== Chlamydomonas reinhardtii AGT1, Alanine-glyoxylate transaminase ==

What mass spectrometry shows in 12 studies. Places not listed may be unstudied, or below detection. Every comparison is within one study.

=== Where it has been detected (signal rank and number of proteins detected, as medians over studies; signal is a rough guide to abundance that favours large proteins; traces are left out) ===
  cultured cells: rank 280 of 1900 (10 studies, middle half 250 to 350)

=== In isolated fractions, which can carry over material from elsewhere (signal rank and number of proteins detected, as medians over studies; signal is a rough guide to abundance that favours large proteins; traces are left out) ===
  cultured cells, mitochondria: rank 54 of 600 (1 study)
  cultured cells, thylakoid membranes: rank 160 of 1300 (1 study)
  cultured cells, culture medium: rank 120 of 690 (1 study)